## psbD, Photosystem II D2 protein, Vitis vinifera [Q0ZJ25]

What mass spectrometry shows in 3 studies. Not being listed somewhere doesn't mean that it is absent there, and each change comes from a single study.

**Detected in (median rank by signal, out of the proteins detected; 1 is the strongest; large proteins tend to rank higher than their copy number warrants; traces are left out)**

- leaf (Vitis vinifera with Grapevine red blotch virus) [no. 20 of 3000 (1 study)]
- young leaf (Vitis vinifera with Grapevine red blotch virus) [no. 18 of 2400 (1 study)]
- young leaf [no. 20 of 2400 (1 study)]
- leaf [no. 25 of 2900 (1 study)]
- berry mesocarp [no. 19 of 1400 (1 study)]
- leaf petiole [no. 100 of 3900 (1 study)]
- berry skin [no. 61 of 1000 (1 study)]
- berry skin (Vitis vinifera with Vitis berlandieri with Vitis riparia) [no. 67 of 1000 (1 study)]
- leaf petiole (Vitis vinifera with Grapevine red blotch virus) [no. 150 of 4000 (1 study)]
- berry skin (Vitis vinifera with Vitis labrusca) [no. 74 of 820 (1 study)]

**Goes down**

- post-veraison vs pre-veraison [berry mesocarp of Niagara Rosada grapevine]: 2.1-fold (n=3)
- post-veraison vs veraison [berry mesocarp of Niagara Rosada grapevine]: 2.3-fold (n=3)